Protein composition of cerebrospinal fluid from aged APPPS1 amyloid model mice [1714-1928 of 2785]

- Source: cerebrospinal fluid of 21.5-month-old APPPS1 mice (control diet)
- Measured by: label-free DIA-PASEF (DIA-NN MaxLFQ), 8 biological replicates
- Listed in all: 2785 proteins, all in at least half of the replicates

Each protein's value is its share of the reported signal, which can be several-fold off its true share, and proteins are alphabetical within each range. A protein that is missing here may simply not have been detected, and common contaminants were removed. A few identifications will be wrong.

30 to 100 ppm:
- Galnt15 [Q9D2N8]
- Metap2 [O08663]
- Notch2 [O35516]

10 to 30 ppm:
- Aamp [J3QN89]
- Abi1 [Q8CBW3]
- Acap2 [Q6ZQK5]
- Acat1 [Q8QZT1]
- Adam15 [O88839]
- Adam23 [Q9R1V7]
- Adamts2 [Q8C9W3]
- Adh1 [P00329]
- Adprs [Q8CG72]
- Agl [F8VPN4]
- Ahcyl1 [Q80SW1]
- Aldh6a1 [Q9EQ20]
- Anp32e [P97822]
- Apex1 [P28352]
- Appl1 [Q8K3H0]
- Appl2 [Q8K3G9]
- Arhgef6 [Q8K4I3]
- Arl8b [Q9CQW2]
- Arpc1a [Q9R0Q6]
- Atp6v1e1 [P50518]
- Atp6v1h [Q8BVE3]
- B4galnt1 [Q09200]
- Bmp6 [P20722]
- Bub3 [Q9WVA3]
- Cacybp [Q9CXW3]
- Camk2d [Q6PHZ2]
- Cd163 [Q2VLH6]
- Cd48 [P18181]
- Cd93 [O89103]
- Cdv3 [Q4VAA2]
- Cela1 [Q91X79]
- Chil3 [O35744]
- Chmp3 [Q9CQ10]
- Chmp4b [Q9D8B3]
- Chst8 [Q8BQ86]
- Clstn2 [Q9ER65]
- Cnn2 [Q08093]
- Cnrip1 [Q5M8N0]
- Col15a1 [O35206]
- Col6a2 [Q02788]
- Copg2 [Q9QXK3]
- Cops7a [Q9CZ04]
- Creld2 [Q9CYA0]
- Crlf2 [Q8CII9]
- Csde1 [Q91W50]
- Ctps2 [P70303]
- Cul5 [Q9D5V5]
- Cutc [Q9D8X1]
- Cxadr [P97792]
- Cxcl12 [P40224]
- Cyfip2/Cyfip1 [Q5SQX6]
- Cyrib [Q921M7]
- D3Ertd751e [Q8BGN2]
- Dcps [Q9DAR7]
- Ddx17/Ddx5 [Q501J6]
- Diaph1 [O08808]
- Dnaja2 [Q9QYJ0]
- Dnase2 [P56542]
- Dusp3 [Q9D7X3]
- Dync1li1 [Q8R1Q8]
- Eci1 [P42125]
- Efcab14 [Q8BGQ6]
- Ehd3 [Q9QXY6]
- Eif3f [Q9DCH4]
- Eif3g [Q9Z1D1]
- Eif4h [Q9WUK2]
- Eif6 [O55135]
- Elavl1 [P70372]
- Elfn2 [Q68FM6]
- Eloc [P83940]
- Emilin1 [Q99K41]
- Entpd6 [Q3U0P5]
- Epb41l3 [Q9WV92]
- Epha7 [Q61772]
- Fgl1 [Q71KU9]
- Fmr1 [P35922]
- Fstl3 [Q9EQC7]
- Fubp1 [Q91WJ8]
- Galnt13 [Q8CF93]
- Galnt18 [Q8K1B9]
- Ganc [Q8BVW0]
- Gbp10 [Q000W5]
- Gclc [P97494]
- Gclm [O09172]
- Get3 [O54984]
- Ggct [Q9D7X8]
- Ghr [P16882]
- Glb1 [P23780]
- Glrx [Q9QUH0]
- Glycam1 [Q02596]
- Gnpda2 [Q9CRC9]
- Gorasp2 [Q99JX3]
- Gp1ba [O35930]
- Gpm6a [P35802]
- Gstz1 [Q9WVL0]
- Hdlbp [Q8VDJ3]
- Hmgb2 [P30681]
- Hmgn2 [P09602]
- Hnrnpu [Q8VEK3]
- Hs6st3 [Q9QYK4]
- Hspd1 [P63038]
- Iah1 [Q9DB29]
- Iars1 [Q8BU30]
- Ifi35 [Q9D8C4]
- Ifitm3 [Q9CQW9]
- Igf2r [Q07113]
- Igfbpl1 [Q80W15]
- Ighd [A0A0A6YW14]
- Igkv4-57-1 [A0A075B5M4]
- Igkv6-25 [A0A140T8N7]
- Il1r2 [P27931]
- Ilk [O55222]
- Ipo7 [Q9EPL8]
- Kiaa0319l [Q8K135]
- Klc2 [O88448]
- Lect2 [O88803]
- Lgals3 [P16110]
- Lhpp [Q9D7I5]
- Lima1 [Q9ERG0]
- Lims1 [Q99JW4]
- Man2a1 [P27046]
- Maneal [Q6P1J0]
- Mapk14 [P47811]
- Mapk9 [Q9WTU6]
- Mat2a [Q3THS6]
- Matn2 [O08746]
- Mbp [P04370]
- Mdga2 [P60755]
- Mgam [A0A571BF69]
- Msra [Q9D6Y7]
- Mustn1 [Q99JI1]
- Naca [P70670]
- Nap1l1 [P28656]
- Ndst1 [Q3UHN9]
- Necap1 [Q9CR95]
- Nes [Q6P5H2]
- Neu1 [O35657]
- Nhlrc2 [Q8BZW8]
- Nmi [O35309]
- Nmral1 [Q8K2T1]
- Notch3 [Q61982]
- Npc1 [O35604]
- Npl [Q9DCJ9]
- Nrp2 [O35375]
- Nsg1 [Q62092]
- Ogdh [Q60597]
- Pacsin2 [Q9WVE8]
- Palm [Q9Z0P4]
- Paox [Q8C0L6]
- Parp3 [Q3ULW8]
- Pawr [Q925B0]
- Pcdhga11 [Q91XY8]
- Pck2 [Q8BH04]
- Pcna [P17918]
- Pcsk1 [P63239]
- Pcsk2 [P21661]
- Pdcd5 [P56812]
- Pdha1 [P35486]
- Pfdn2 [O70591]
- Picalm [Q7M6Y3]
- Plin3 [Q9DBG5]
- Podxl [Q9R0M4]
- Ppic [P30412]
- Ppm1a [P49443]
- Ppm1b [P36993]
- Ppm1g [Q61074]
- Prkaca/Prkacb [P05132]
- Psmd12 [Q9D8W5]
- Psmd14 [O35593]
- Psmd2 [Q8VDM4]
- Qars1 [Q8BML9]
- Rab5c [P35278]
- Rap1gds1 [E9Q912]
- Rbbp4/Rbbp7 [Q60972]
- Rpl36 [P47964]
- Rpl38 [Q9JJI8]
- Rps17 [P63276]
- Rtn4 [Q99P72]
- S100a1 [P56565]
- Sae1 [Q9R1T2]
- Sar1a [P36536]
- Scrn2 [Q8VCA8]
- Sec24c [G3X972]
- Sema3a [O08665]
- Sema3c [Q62181]
- Sema3f [O88632]
- Sema6b [O54951]
- Serbp1 [Q9CY58]
- Serpinh1 [P19324]
- Setd7 [Q8VHL1]
- Sil1 [Q9EPK6]
- Slc25a3 [Q8VEM8]
- Stard10 [Q9JMD3]
- Stx12 [Q9ER00]
- Sugt1 [Q9CX34]
- Svs2 [Q8BS30]
- Tax1bp3 [Q9DBG9]
- Tcea1 [P10711]
- Timp3 [P39876]
- Tmed7 [D3YZZ5]
- Tmem132c [Q8CEF9]
- Tnpo1 [Q8BFY9]
- Tpmt [O55060]
- Tubb6 [Q922F4]
- Tufm [Q8BFR5]
- Txndc12 [Q9CQU0]
- Unc5b [Q8K1S3]
- Unc5d [Q8K1S2]
- Vapa [Q9WV55]
- Vnn1 [Q9Z0K8]
- Vwa1 [Q8R2Z5]
- Wasf2 [Q8BH43]